NUP155, Nucleoporin 155, Macaca fascicularis

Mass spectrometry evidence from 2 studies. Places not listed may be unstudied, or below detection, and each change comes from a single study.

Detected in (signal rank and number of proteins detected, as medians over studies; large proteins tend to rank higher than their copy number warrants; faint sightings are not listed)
sperm | no. 470 of 1500 (1 study)
cerebral cortex | no. 3000 of 5300 (1 study)
spinal cord | no. 3400 of 5200 (1 study)